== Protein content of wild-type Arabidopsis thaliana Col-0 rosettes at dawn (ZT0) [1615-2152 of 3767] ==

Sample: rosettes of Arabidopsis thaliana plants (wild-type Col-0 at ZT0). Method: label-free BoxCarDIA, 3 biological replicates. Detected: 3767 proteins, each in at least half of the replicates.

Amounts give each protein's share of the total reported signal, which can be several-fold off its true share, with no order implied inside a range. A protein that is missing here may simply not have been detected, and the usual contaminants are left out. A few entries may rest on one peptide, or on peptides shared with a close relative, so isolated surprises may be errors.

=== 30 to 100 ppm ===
gene or accession	protein name
4CLL5	Peroxisomal OPC-8:0-CoA ligase 1
AAE15	Long-chain-fatty-acid--[acyl-carrier-protein] ligase AEE15, chloroplastic
AAE7	Acetate/butyrate--CoA ligase AAE7, peroxisomal
ABCC14	ABC transporter C family member 14
ABCI6	ABC transporter I family member 6, chloroplastic
ABCI7	Protein ABCI7, chloroplastic
ABCI8	Iron-sulfur cluster assembly SufBD family protein ABCI8, chloroplastic
ABH1	Nuclear cap-binding protein subunit 1
ACLA-1	ATP-citrate synthase alpha chain protein 1
ACP2/ACP3	Acyl carrier protein 2, chloroplastic
ACX3	Acyl-coenzyme A oxidase 3, peroxisomal
ADT1	Arogenate dehydratase/prephenate dehydratase 1, chloroplastic
ADT6/ADT3/ADT4/…	Arogenate dehydratase/prephenate dehydratase 6, chloroplastic
AGD5	ADP-ribosylation factor GTPase-activating protein AGD5
AHA11	ATPase 11, plasma membrane-type
AHA3	ATPase 3, plasma membrane-type
AHASS1	Acetolactate synthase small subunit 1, chloroplastic
AHASS2	Acetolactate synthase small subunit 2, chloroplastic
AK1	Aspartokinase 1, chloroplastic
AK2	Aspartokinase 2, chloroplastic
AKR4C10	Aldo-keto reductase family 4 member C10
ALDH10A9	Aminoaldehyde dehydrogenase ALDH10A9, peroxisomal
ALDH3H1	Aldehyde dehydrogenase family 3 member H1
ALDH7B4	Aldehyde dehydrogenase family 7 member B4
ALEU	Thiol protease aleurain
ALY1	THO complex subunit 4A
AMI1	Amidase 1
AP4M	AP-4 complex subunit mu
APF2	Aspartyl protease family protein 2
APS2	ATP sulfurylase 2
APS4	ATP sulfurylase 4, chloroplastic
ARGAH1	Arginase 1, mitochondrial
ASA1	Anthranilate synthase alpha subunit 1, chloroplastic
ASA2	Anthranilate synthase alpha subunit 2, chloroplastic
AT1G01170	ozone-responsive stress-like protein (DUF1138)
At1g02335	Germin-like protein subfamily 2 member 2
AT1G04850	ubiquitin-associated (UBA)/TS-N domain-containing protein
At1g06020/At1g06030/At2g31390	Probable fructokinase-3
At1g06650	1-aminocyclopropane-1-carboxylate oxidase homolog 3
AT1G10590	Nucleic acid-binding%2C OB-fold-like protein
AT1G11360	Adenine nucleotide alpha hydrolases-like superfamily protein
AT1G11930	Putative pyridoxal phosphate-dependent enzyme%2C YBL036C type
At1g12800	Nucleic acid-binding%2C OB-fold-like protein
At1g14910/At2g01600	Putative clathrin assembly protein At1g14910
At1g16350	Inosine-5'-monophosphate dehydrogenase 2
AT1G16560	Per1-like family protein
At1g16700/At1g79010	NADH dehydrogenase [ubiquinone] iron-sulfur protein 8-B, mitochondrial
At1g17220	Translation initiation factor IF-2, chloroplastic
At1g19130	RmlC-like jelly roll fold protein
AT1G21350	Thioredoxin superfamily protein
AT1G27330	Ribosome associated membrane protein RAMP4
AT1G29980	choice-of-anchor C domain protein%2C putative (Protein of unknown function%2C DUF642)
AT1G31160	HISTIDINE TRIAD NUCLEOTIDE-BINDING 2
At1g31730	AP-4 complex subunit epsilon
At1g32220	Uncharacterized protein At1g32220, chloroplastic
At1g41830	SKU5-similar 6
At1g47710	Serpin-ZX
At1g48440	B-cell receptor-associated 31-like protein
At1g48610	Putative DNA-binding protein At1g48610
At1g51060	Probable histone H2A.1
At1g52670	Single hybrid motif superfamily protein
At1g53430	Probable LRR receptor-like serine/threonine-protein kinase At1g53430
At1g59960	NAD(P)-linked oxidoreductase superfamily protein
At1g60070	AP-1 complex subunit gamma-2
At1g60420	Probable nucleoredoxin 1
At1g62020	Coatomer subunit alpha-1
AT1G66410.1	calmodulin 4
AT1G70770.1	transmembrane protein (Protein of unknown function DUF2359%2C transmembrane)
At1g74260	Probable phosphoribosylformylglycinamidine synthase, chloroplastic/mitochondrial
At1g75680	Endoglucanase 10
At1g77710	Ubiquitin-fold modifier 1
At1g78820	EP1-like glycoprotein 1
AT1G80500	SNARE-like superfamily protein
AT2G04039.1	DUF2996 family protein
At2g14610	Pathogenesis-related protein 1
At2g17340	Damage-control phosphatase At2g17340
At2g17695	UPF0548 protein At2g17695
At2g18990	Thioredoxin domain-containing protein 9 homolog
AT2G21190	ER lumen protein retaining receptor family protein
AT2G21620	Adenine nucleotide alpha hydrolases-like superfamily protein
At2g26340	Expressed protein
AT2G26740.1	soluble epoxide hydrolase
At2g27290	FAM210B-like protein%2C putative (DUF1279)
At2g32240	early endosome antigen
At2g32600	hydroxyproline-rich glycoprotein family protein
At2g33255	Haloacid dehalogenase-like hydrolase domain-containing protein At2g33255
At2g34560	P-loop containing nucleoside triphosphate hydrolases superfamily protein
At2g35010	Thioredoxin O1, mitochondrial
AT2G37970.1	SOUL heme-binding family protein
At2g39960	Signal peptidase complex subunit 2
At2g40290	Eukaryotic translation initiation factor 2 subunit alpha homolog
At2g40660	Nucleic acid-binding%2C OB-fold-like protein
At2g44525	NADH dehydrogenase ubiquinone 1 alpha subcomplex assembly factor-like protein (DUF498/DUF598)
At2g45300	3-phosphoshikimate 1-carboxyvinyltransferase, chloroplastic
AT3G01930	Major facilitator superfamily protein
At3g02880	Probable inactive receptor kinase At3g02880
At3g03100	Probable NADH dehydrogenase [ubiquinone] 1 alpha subcomplex subunit 12
At3g03980	NADPH-dependent aldehyde reductase-like protein, chloroplastic
At3g04650	FAD/NAD(P)-binding oxidoreductase family protein
At3g05230	Signal peptidase complex subunit 3A
At3g05280	Integral membrane Yip1 family protein
At3g07670	Rubisco methyltransferase family protein
AT3G07720.1	Galactose oxidase/kelch repeat superfamily protein
At3g08860	Alanine--glyoxylate aminotransferase 2 homolog 3, mitochondrial
At3g09580	FAD/NAD(P)-binding oxidoreductase family protein
AT3G11070.1	Outer membrane OMP85 family protein
AT3G11930	Adenine nucleotide alpha hydrolases-like superfamily protein
At3g12800	Peroxisomal 2,4-dienoyl-CoA reductase [(3E)-enoyl-CoA-producing]
At3g15090	GroES-like zinc-binding alcohol dehydrogenase family protein
At3g15710	Peptidase S24/S26A/S26B/S26C family protein
At3g17940	Galactose mutarotase-like superfamily protein
At3g18940	clast3-like protein
At3g20680	plant/protein (DUF1995)
At3g20790	NAD(P)-binding Rossmann-fold superfamily protein
At3g22845	Transmembrane emp24 domain-containing protein p24beta3
AT3G23700.1	Nucleic acid-binding proteins superfamily
At3g27570	Sucrase/ferredoxin-like family protein
At3g29185	glutamate NMDA receptor subunit epsilon-1%2C putative (DUF3598)
At3g43540	initiation factor 4F subunit (DUF1350)
At3g44330	M28 Zn-peptidase nicastrin
At3g46100	Histidine--tRNA ligase, chloroplastic/mitochondrial
AT3G47000	Glycosyl hydrolase family protein
At3g50270	HXXXD-type acyl-transferase family protein
AT3G52230.1	hypothetical protein
At3g53970	Probable proteasome inhibitor
AT3G55200.1	Cleavage and polyadenylation specificity factor (CPSF) A subunit protein
At3g55430	O-Glycosyl hydrolases family 17 protein
AT3G57890	Tubulin binding cofactor C domain-containing protein
AT3G59870.1	hypothetical protein
At3g61260	Uncharacterized protein At3g61260
At4g00165	Putative lipid-binding protein At4g00165
At4g02370	pectinesterase (Protein of unknown function%2C DUF538)
At4g08520	Coatomer subunit zeta-3
AT4G10000	Thioredoxin family protein
At4g10480	Nascent polypeptide-associated complex subunit alpha-like protein 4
AT4G12310	cytochrome P450%2C family 706%2C subfamily A%2C polypeptide 5
At4g12340	copper ion binding protein
At4g12830	alpha/beta-Hydrolases superfamily protein
At4g13200	Uncharacterized protein At4g13200, chloroplastic
At4g13720	Inosine triphosphate pyrophosphatase
AT4G17100.1	poly(U)-specific endoribonuclease-B protein
At4g17260	Lactate/malate dehydrogenase family protein
AT4G17470	alpha/beta-Hydrolases superfamily protein
AT4G19880	Glutathione S-transferase family protein
AT4G21580	oxidoreductase%2C zinc-binding dehydrogenase family protein
At4g24330	At4g24330
AT4G26860	Putative pyridoxal phosphate-dependent enzyme%2C YBL036C type
At4g27700	Rhodanese-like domain-containing protein 14, chloroplastic
AT4G28706	pfkB-like carbohydrate kinase family protein
At4g30140	GDSL esterase/lipase At4g30140
At4g30310	FGGY family of carbohydrate kinase
At4g30650	UPF0057 membrane protein At4g30650
AT4G31340	myosin heavy chain-like protein
At4g33500	Probable protein phosphatase 2C 62
AT4G37550	Acetamidase/Formamidase family protein
AT4G38225	glycerol kinase
AT4G39150	DNAJ heat shock N-terminal domain-containing protein
AT4G39680	SAP domain-containing protein
AT5G04830	Nuclear transport factor 2 (NTF2) family protein
AT5G04885	Glycosyl hydrolase family protein
AT5G08060.1	furry
At5g08180	H/ACA ribonucleoprotein complex subunit 2-like protein
At5g08300	Succinate--CoA ligase [ADP-forming] subunit alpha-1, mitochondrial
AT5G08540.1	ribosomal RNA small subunit methyltransferase J
At5g10730	NAD(P)-binding Rossmann-fold superfamily protein
At5g14590	Isocitrate dehydrogenase [NADP], chloroplastic/mitochondrial
AT5G15610	Proteasome component (PCI) domain protein
AT5G15910	NAD(P)-binding Rossmann-fold superfamily protein
At5g16450	Putative 4-hydroxy-4-methyl-2-oxoglutarate aldolase 2
AT5G17530	phosphoglucosamine mutase family protein
AT5G19290.1	alpha/beta-Hydrolases superfamily protein
At5g19850	alpha/beta-Hydrolases superfamily protein
At5g22880	Histone H2B.10
At5g24690	plant/protein%2C putative (DUF3411)
AT5G27390	tagatose-6-phosphate ketose/aldose isomerase%2C putative (Mog1/PsbP/DUF1795-like photosystem II reaction center PsbP family protein)
At5g35170	Adenylate kinase 5, chloroplastic
At5g35970	P-loop containing nucleoside triphosphate hydrolases superfamily protein
AT5G36210.1	alpha/beta-Hydrolases superfamily protein
AT5G36230	ARM repeat superfamily protein
At5g39410	Probable mitochondrial saccharopine dehydrogenase-like oxidoreductase At5g39410
AT5G40450	A-kinase anchor-like protein
AT5G40490.1	RNA-binding (RRM/RBD/RNP motifs) family protein
AT5G41970.1	Metal-dependent protein hydrolase
At5g42850	Thioredoxin-like protein Clot
AT5G43960.1	Nuclear transport factor 2 (NTF2) family protein with RNA binding (RRM-RBD-RNP motifs) domain-containing protein
At5g44720	Molybdenum cofactor sulfurase family protein
AT5G46020.1	28 kDa heat/acid-stable phosphoprotein-like protein
At5g46580	Pentatricopeptide repeat-containing protein At5g46580, chloroplastic
At5g47890	NADH dehydrogenase [ubiquinone] 1 alpha subcomplex subunit 2
At5g48220	Aldolase-type TIM barrel family protein
At5g52190	Sugar isomerase (SIS) family protein
At5g52840	Probable NADH dehydrogenase [ubiquinone] 1 alpha subcomplex subunit 5, mitochondrial
At5g53850	Probable bifunctional methylthioribulose-1-phosphate dehydratase/enolase-phosphatase E1
At5g57345	transmembrane protein
At5g59250	D-xylose-proton symporter-like 3, chloroplastic
AT5G59840.1	Ras-related small GTP-binding family protein
AT5G61240	Leucine-rich repeat (LRR) family protein
AT5G62720.1	Integral membrane HPP family protein
At5g64030	Probable methyltransferase PMT26
At5g65840	Thioredoxin superfamily protein
At5g66090	cell wall integrity/stress response component
AT5G66420	TIM-barrel signal transduction protein
At5g66720	Probable protein phosphatase 2C 80
ATAB2	Protein TAB2 homolog, chloroplastic
BCA5	Beta carbonic anhydrase 5, chloroplastic
BCAT5	Branched-chain-amino-acid aminotransferase 5, chloroplastic
BCCP1	Biotin carboxyl carrier protein of acetyl-CoA carboxylase 1, chloroplastic
BETAB-AD	Beta-adaptin-like protein B
BGAL1	Beta-galactosidase 1
BGAL6	Beta-galactosidase 6
BGLU26	Beta-glucosidase 26, peroxisomal
BGLU40	Beta-glucosidase 40
BOB1	Protein BOBBER 1
BSK4/BSK7/BSK3	Serine/threonine-protein kinase BSK4
BSL2	Serine/threonine-protein phosphatase BSL2
BXL1	Beta-D-xylosidase 1
BXL4	Beta-D-xylosidase 4
CAD4	Cinnamyl alcohol dehydrogenase 4
CAO	Signal recognition particle 43 kDa protein, chloroplastic
CAS1	Cycloartenol synthase
CAT1	Catalase-1
CBF5	H/ACA ribonucleoprotein complex subunit 4
CBSCBS2	SNF1-related protein kinase regulatory subunit gamma-1-like
CBSX2	CBS domain-containing protein CBSX2, chloroplastic
CCB1	Protein COFACTOR ASSEMBLY OF COMPLEX C SUBUNIT B CCB1, chloroplastic
CCOAOMT1	Caffeoyl-CoA O-methyltransferase 1
CCR4-4	Carbon catabolite repressor protein 4 homolog 4
CDI	Protein CDI
CDKA-1	Cyclin-dependent kinase A-1
CEQORH	Chloroplast envelope quinone oxidoreductase homolog
CER2	Protein ECERIFERUM 2
CER26	Protein ECERIFERUM 26
CFIS2	Pre-mRNA cleavage factor Im 25 kDa subunit 2
CHI3	Probable chalcone--flavanone isomerase 3
CHMP1B	ESCRT-related protein CHMP1B
CHS	Chalcone synthase
CITRX	Thioredoxin-like protein CITRX, chloroplastic
CJD1	Protein CHLOROPLAST J-LIKE DOMAIN 1, chloroplastic
CLPB3	Chaperone protein ClpB3, chloroplastic
CLPP3	ATP-dependent Clp protease proteolytic subunit 3, chloroplastic
CLPR1	ATP-dependent Clp protease proteolytic subunit-related protein 1, chloroplastic
CLSC5	Probable methyltransferase At1g29790
CM1	Chorismate mutase 1, chloroplastic
COPT5	Copper transporter 5
CPK5	Calcium-dependent protein kinase 5
CPP1	Protein CHAPERONE-LIKE PROTEIN OF POR1, chloroplastic
CRK9	Putative cysteine-rich receptor-like protein kinase 9
CRR42	Protein CHLORORESPIRATORY REDUCTION 42, chloroplastic
CRR6	Protein CHLORORESPIRATORY REDUCTION 6, chloroplastic
CSI1	Protein CELLULOSE SYNTHASE INTERACTIVE 1
CSN5A	COP9 signalosome complex subunit 5a
CSP3	Cold shock domain-containing protein 3
CSY2	Citrate synthase 2, peroxisomal
CuAOalpha2	Amine oxidase [copper-containing] alpha 2, peroxisomal
CXE4	Probable carboxylesterase 4, mitochondrial
CYCLASE1	Cyclase-like protein 1
CYP26-2	Peptidyl-prolyl cis-trans isomerase CYP26-2, chloroplastic
CYP71B11	Cytochrome P450 71B11
CYP83B1	Cytochrome P450 83B1
CYS1	Cysteine proteinase inhibitor 1
CYS6	Cysteine proteinase inhibitor 6
CYSD1	Bifunctional L-3-cyanoalanine synthase/cysteine synthase D1
CYTB5-D	Cytochrome B5 isoform D
DAPB1	4-hydroxy-tetrahydrodipicolinate reductase 1, chloroplastic
DCD	Bifunctional D-cysteine desulfhydrase/1-aminocyclopropane-1-carboxylate deaminase, mitochondrial
DDI1	Protein DNA-DAMAGE INDUCIBLE 1
DEGP8	Protease Do-like 8, chloroplastic
DJ1D	Protein DJ-1 homolog D
DJ1F	DJ-1 protein homolog F
DJA6	Chaperone protein dnaJ A6, chloroplastic
DMR6	Protein DOWNY MILDEW RESISTANCE 6
DRG1	Developmentally-regulated G-protein 1
DRG3	Developmentally-regulated G-protein 3
DRP1C	Phragmoplastin DRP1C
DRP1E	Phragmoplastin DRP1E
DRT112	Plastocyanin major isoform, chloroplastic
DSP4	Phosphoglucan phosphatase DSP4, chloroplastic
DWF5	7-dehydrocholesterol reductase
EDD1	Glycine--tRNA ligase, chloroplastic/mitochondrial 2
EGY1	Probable zinc metalloprotease EGY1, chloroplastic
EIF4A3	Eukaryotic initiation factor 4A-III homolog
ELF5A-3	Eukaryotic translation initiation factor 5A-3
EMB1187	Probable ethanolamine kinase
EMB2768	Tyrosine--tRNA ligase, chloroplastic/mitochondrial
ERD10	Dehydrin ERD10
ERD14	Dehydrin ERD14
ERD15	Protein EARLY RESPONSIVE TO DEHYDRATION 15
ERD3	Probable methyltransferase PMT21
ERF1-2/ERF1-3	Eukaryotic peptide chain release factor subunit 1-2
FAP3	Fatty-acid-binding protein 3, chloroplastic
FDC2	Ferredoxin C 2, chloroplastic
FER3	Ferritin-3, chloroplastic
FIP1	GEM-like protein 1
FKBP17-1	Peptidyl-prolyl cis-trans isomerase FKBP17-1, chloroplastic
FKBP20-2	Peptidyl-prolyl cis-trans isomerase FKBP20-2, chloroplastic
FKFBP	6-phosphofructo-2-kinase/fructose-2,6-bisphosphatase
FLA9	Fasciclin-like arabinogalactan protein 9
FPS2	Farnesyl pyrophosphate synthase 2
FSD3	Superoxide dismutase [Fe] 3, chloroplastic
FTIP4	FT-interacting protein 4
FTSH11	ATP-dependent zinc metalloprotease FTSH 11, chloroplastic/mitochondrial
FTSHI4	Probable inactive ATP-dependent zinc metalloprotease FTSHI 4, chloroplastic
FTSZ2-1	Cell division protein FtsZ homolog 2-1, chloroplastic
FUM1	Fumarate hydratase 1, mitochondrial
FZL	Probable transmembrane GTPase FZO-like, chloroplastic
G6PD5	Glucose-6-phosphate 1-dehydrogenase 5, cytoplasmic
GAMMACAL1	Gamma carbonic anhydrase-like 1, mitochondrial
GDI1	Guanosine nucleotide diphosphate dissociation inhibitor 1
GGCT2;3	Gamma-glutamylcyclotransferase 2-3
GGP3	Gamma-glutamyl peptidase 3
GGR	Heterodimeric geranylgeranyl pyrophosphate synthase small subunit, chloroplastic
GLPK	Glycerol kinase
GLT1	Glutamate synthase 1 [NADH], chloroplastic
GLTP1	Glycolipid transfer protein 1
GPAT4	Glycerol-3-phosphate 2-O-acyltransferase 4
GPP2	(DL)-glycerol-3-phosphatase 2
GRF2	14-3-3-like protein GF14 omega
GRXC2	Glutaredoxin-C2
GRXC5	Glutaredoxin-C5, chloroplastic
GSH1	Glutamate--cysteine ligase, chloroplastic
GSTT1	Glutathione S-transferase T1
GSTU13	Glutathione S-transferase U13
GSTU18	Glutathione S-transferase U18
GSTU27	Glutathione S-transferase U27
GUN4	Tetrapyrrole-binding protein, chloroplastic
GYRBM	DNA gyrase subunit B, mitochondrial
HACL	2-hydroxyacyl-CoA lyase
HCF164	Thioredoxin-like protein HCF164, chloroplastic
HIRD11	Dehydrin HIRD11
HISN1B	ATP phosphoribosyltransferase 2, chloroplastic
HTH	Protein HOTHEAD
IAR4	Pyruvate dehydrogenase E1 component subunit alpha-2, mitochondrial
IDH1	Isocitrate dehydrogenase [NAD] regulatory subunit 1, mitochondrial
IGMT4	Indole glucosinolate O-methyltransferase 4
ILA	Protein ILITYHIA
IMDH2	3-isopropylmalate dehydrogenase 2, chloroplastic
IMPL1	Phosphatase IMPL1, chloroplastic
IPS1	Inositol-3-phosphate synthase isozyme 1
ISA3	Isoamylase 3, chloroplastic
ISPD	2-C-methyl-D-erythritol 4-phosphate cytidylyltransferase, chloroplastic
ISPE	4-diphosphocytidyl-2-C-methyl-D-erythritol kinase, chloroplastic
ISPF	2-C-methyl-D-erythritol 2,4-cyclodiphosphate synthase, chloroplastic
ISS1	Aromatic aminotransferase ISS1
KIN14A	Kinesin-like protein KIN-14A
KIN2	Stress-induced protein KIN2
KTI5	Kunitz trypsin inhibitor 5
LACS6	Long chain acyl-CoA synthetase 6, peroxisomal
LIR1	Light-regulated protein 1, chloroplastic
LPA2	Protein LPA2
LSMT-L	[Fructose-bisphosphate aldolase]-lysine N-methyltransferase, chloroplastic
LTD	Protein LHCP TRANSLOCATION DEFECT
LYM1	LysM domain-containing GPI-anchored protein 1
MIND1	Septum site-determining protein minD homolog, chloroplastic
MOCS2	Molybdopterin synthase catalytic subunit
MORF5	Multiple organellar RNA editing factor 5, chloroplastic/mitochondrial
MP3	Probable steroid-binding protein 3
MPC1	Mitochondrial pyruvate carrier 1
MRF1	MA3 DOMAIN-CONTAINING TRANSLATION REGULATORY FACTOR 1
MSBP1	Membrane steroid-binding protein 1
MSBP2	Membrane steroid-binding protein 2
MSRA3	Peptide methionine sulfoxide reductase A3
MSSP1	Monosaccharide-sensing protein 1
MVD1	Diphosphomevalonate decarboxylase MVD1, peroxisomal
NAA10	N-terminal acetyltransferase A complex catalytic subunit NAA10
NAP1;1	Nucleosome assembly protein 1;1
NAP1;2	Nucleosome assembly protein 1;2
NAT6	Nucleobase-ascorbate transporter 6
NDB1	External alternative NAD(P)H-ubiquinone oxidoreductase B1, mitochondrial
ndhF	NAD(P)H-quinone oxidoreductase subunit 5, chloroplastic
ndhJ	NAD(P)H-quinone oxidoreductase subunit J, chloroplastic
ndhM	NAD(P)H-quinone oxidoreductase subunit M, chloroplastic
NEET	CDGSH iron-sulfur domain-containing protein NEET
NMT1	Glycylpeptide N-tetradecanoyltransferase 1
NPF6.4	Protein NRT1/ PTR FAMILY 6.4
NTF2B	Nuclear transport factor 2B
NTR1	Thioredoxin reductase 1, mitochondrial
NTR2	Thioredoxin reductase 2
NUDT1	Nudix hydrolase 1
NUDT3	Nudix hydrolase 3
ORP3C	Oxysterol-binding protein-related protein 3C
OST1B	Dolichyl-diphosphooligosaccharide--protein glycosyltransferase subunit 1B
OTC	Ornithine transcarbamylase, chloroplastic
P2	NADP-dependent alkenal double bond reductase P2
PAB	Protein IN CHLOROPLAST ATPASE BIOGENESIS, chloroplastic
PAE11	Pectin acetylesterase 11
PAHX	Phytanoyl-CoA dioxygenase
PAI1	N-(5'-phosphoribosyl)anthranilate isomerase 1, chloroplastic
PAL1	Phenylalanine ammonia-lyase 1
PAP5	Probable plastid-lipid-associated protein 5, chloroplastic
PATL4	Patellin-4
PBG1	Proteasome subunit beta type-4
PDF1A	Peptide deformylase 1A, chloroplastic/mitochondrial
PDIL2-3	Protein disulfide-isomerase 2-3
PDIL5-2	Protein disulfide-isomerase 5-2
PER31	Peroxidase 31
PEX11D	Peroxisomal membrane protein 11D
PFP-ALPHA2	Pyrophosphate--fructose 6-phosphate 1-phosphotransferase subunit alpha 2
PGDH3	D-3-phosphoglycerate dehydrogenase 3, chloroplastic
PHOT1	Phototropin-1
PHOT2	Phototropin-2
PIP2-2	Aquaporin PIP2-2
PIP2-6	Probable aquaporin PIP2-6
PLR1	Pyridoxal reductase, chloroplastic
PLSP1	Chloroplast processing peptidase
PMD2	Peroxisomal and mitochondrial division factor 2
PNG1	Peptide-N(4)-(N-acetyl-beta-glucosaminyl)asparagine amidase
PNSB1	Photosynthetic NDH subunit of subcomplex B 1, chloroplastic
PNSB3	Photosynthetic NDH subunit of subcomplex B 3, chloroplastic
PP2AA2	Serine/threonine-protein phosphatase 2A 65 kDa regulatory subunit A beta isoform
PPD3	PsbP domain-containing protein 3, chloroplastic
PPH1	Protein phosphatase 2C 57
PPI1	Proton pump-interactor 1
PPOX2	Protoporphyrinogen oxidase 2, chloroplastic/mitochondrial
PRF3	Profilin-3
PRP39-1	Pre-mRNA-processing factor 39-1
PRS4	Ribose-phosphate pyrophosphokinase 4
psbL	Photosystem II reaction center protein L
PSL5	Probable glucan 1,3-alpha-glucosidase
PTAC2	Pentatricopeptide repeat-containing protein At1g74850, chloroplastic
PTC52	Protochlorophyllide-dependent translocon component 52, chloroplastic
PTI11	PTI1-like tyrosine-protein kinase 1
PUR7	Phosphoribosylaminoimidazole-succinocarboxamide synthase, chloroplastic
PVA11	Vesicle-associated protein 1-1
PXM16	Insulin-degrading enzyme-like 1, peroxisomal
PYL1	Abscisic acid receptor PYL1
PYR4	Dihydroorotase, mitochondrial
RABA1A	Ras-related protein RABA1a
RABA2C	Ras-related protein RABA2c
RABA5A	Ras-related protein RABA5a
RABH1B	Ras-related protein RABH1b
RACK1C	Small ribosomal subunit protein RACK1x
RBP45B	Polyadenylate-binding protein RBP45B
RCCR	Red chlorophyll catabolite reductase, chloroplastic
RFS6	Probable galactinol--sucrose galactosyltransferase 6
RGGA	RGG repeats nuclear RNA binding protein A
RGGB	RGG repeats nuclear RNA binding protein B
RGP5	Probable UDP-arabinopyranose mutase 5
RH37	DEAD-box ATP-dependent RNA helicase 37
RH38	DEAD-box ATP-dependent RNA helicase 38
RH53	DEAD-box ATP-dependent RNA helicase 53, mitochondrial
RHD3	Protein ROOT HAIR DEFECTIVE 3
RIN1	RuvB-like protein 1
RLK902	Probable inactive receptor kinase RLK902
RPH1	Protein RESISTANCE TO PHYTOPHTHORA 1, chloroplastic
RPL19B	Large ribosomal subunit protein eL19z
RPL24	Large ribosomal subunit protein uL24c
RPL7D	Large ribosomal subunit protein uL30w
RPN7	26S proteasome non-ATPase regulatory subunit 6 homolog
rpoC2	DNA-directed RNA polymerase subunit beta''
RPP1B	Large ribosomal subunit protein P1z
rps14	Small ribosomal subunit protein uS14c
RPS17B	Small ribosomal subunit protein eS17y
RPS2A/RPS2B	Small ribosomal subunit protein uS5z
RPS3AB	Small ribosomal subunit protein eS1y
RTNLB5	Reticulon-like protein B5
RTNLB8	Reticulon-like protein B8
RZ1C	Glycine-rich RNA-binding protein RZ1C
SAMC1	S-adenosylmethionine carrier 1, chloroplastic/mitochondrial
SAR1B	Small COPII coat GTPase SAR1B
SBT1.8	Subtilisin-like protease SBT1.8
SBT3.13	Subtilisin-like protease SBT3.13
SCPL29	Serine carboxypeptidase-like 29
SCPL46	Serine carboxypeptidase-like 46
SCPL48	Serine carboxypeptidase-like 48
SCPL8	Serine carboxypeptidase-like 8
SDC	Serine decarboxylase
SDH5	Succinate dehydrogenase subunit 5, mitochondrial
SDR1	(+)-neomenthol dehydrogenase
SDRA	Short-chain dehydrogenase/reductase SDRA
SEC13A	Protein transport protein SEC13 homolog A
SEC13B	Protein transport protein SEC13 homolog B
SECE1	Preprotein translocase subunit SECE1
SKD1	Protein SUPPRESSOR OF K(+) TRANSPORT GROWTH DEFECT 1
SKL2	Probable inactive shikimate kinase like 2, chloroplastic
SMT1	Cycloartenol-C-24-methyltransferase
SPP	Stromal processing peptidase, chloroplastic
SPPA	Serine protease SPPA, chloroplastic
SQD2	Sulfoquinovosyl transferase SQD2
SR1IP1	BTB/POZ domain-containing protein SR1IP1
STR11	Rhodanese-like domain-containing protein 11, chloroplastic
STR2	Thiosulfate/3-mercaptopyruvate sulfurtransferase 2
SUC2	Sucrose transport protein SUC2
SUFE1	SufE-like protein 1, chloroplastic/mitochondrial
SVR3	Putative elongation factor TypA-like SVR3, chloroplastic
SYP122	Syntaxin-122
SYT5	Synaptotagmin-5
TET8	Tetraspanin-8
TGD2	Protein TRIGALACTOSYLDIACYLGLYCEROL 2, chloroplastic
TIC214	Protein TIC 214
TIC40	Protein TIC 40, chloroplastic
TIF3K1	Eukaryotic translation initiation factor 3 subunit K
TIR	Toll/interleukin-1 receptor-like protein
TL20.3	Thylakoid lumenal protein TL20.3, chloroplastic
TMK3	Receptor-like kinase TMK3
TMN8	Transmembrane 9 superfamily member 8
TOC34	Translocase of chloroplast 34, chloroplastic
TOM2AH2	Tetraspanin-18
TOM9-2	Mitochondrial import receptor subunit TOM9-2
TSA1	Tryptophan synthase alpha chain, chloroplastic
TUBB6	Tubulin beta-6 chain
TUBB8	Tubulin beta-8 chain
UBC36	Ubiquitin-conjugating enzyme E2 36
UBP12	Ubiquitin C-terminal hydrolase 12
UBP1A/UBP1C	Oligouridylate-binding protein 1A
UBP6	Ubiquitin carboxyl-terminal hydrolase 6
UCRQ-1/UCRQ-2	Cytochrome b-c1 complex subunit 8-1, mitochondrial
UEV1C	Ubiquitin-conjugating enzyme E2 variant 1C
UGD3	UDP-glucose 6-dehydrogenase 3
UGT78D2	Flavonol 3-O-glucosyltransferase
UGT79B2	UDP-glycosyltransferase 79B2
UGT89C1	Flavonol 7-O-rhamnosyltransferase
UGT92A1	UDP-glycosyltransferase 92A1
UROS	Uroporphyrinogen-III synthase, chloroplastic
USP	UDP-sugar pyrophosphorylase
UXS3	UDP-glucuronic acid decarboxylase 3
UXS4	UDP-glucuronic acid decarboxylase 4
VAC14	Protein VAC14 homolog
VCS	Enhancer of mRNA-decapping protein 4
VDE1	Violaxanthin de-epoxidase, chloroplastic
VLN2	Villin-2
VPS26B/VPS26A	Vacuolar protein sorting-associated protein 26B
WHY1	Single-stranded DNA-binding protein WHY1, chloroplastic
WHY3	Single-stranded DNA-binding protein WHY3, chloroplastic
WPP2	WPP domain-containing protein 2
XK1	D-ribulose kinase
XPO1	Protein EXPORTIN 1A
XTH24	Xyloglucan endotransglucosylase/hydrolase protein 24
ZEP	Zeaxanthin epoxidase, chloroplastic

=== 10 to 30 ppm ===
gene or accession	protein name
AT1G49670.1	ARP protein (REF)
At1g66100	Probable thionin-2.4
At2g03510	SPFH/Band 7/PHB domain-containing membrane-associated protein family
EBM	Mannosylglycoprotein endo-beta-mannosidase
FMT	Clustered mitochondria protein
GGT1	Glutathione hydrolase 1
IDH2	Isocitrate dehydrogenase [NAD] regulatory subunit 2, mitochondrial
KDSA2	2-dehydro-3-deoxyphosphooctonate aldolase 2
PUX1	Plant UBX domain-containing protein 1
SKL1	Probable inactive shikimate kinase like 1, chloroplastic